ccdc43 – Coiled-coil domain-containing protein 43 in Danio rerio [Q6PFL6]

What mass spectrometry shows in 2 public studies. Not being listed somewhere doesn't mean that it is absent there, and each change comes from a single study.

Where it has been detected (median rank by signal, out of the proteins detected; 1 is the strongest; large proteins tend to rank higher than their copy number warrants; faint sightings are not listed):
* larval trunk [rank 3700 of 6800 (1 study)]
* PAC2 cells [rank 4400 of 6400 (1 study)]

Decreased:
* day 18 (early stationary phase) vs day 7 (mid-exponential phase), in zebrafish PAC2 embryonic cell line cultured cells: 1.7-fold (n=3)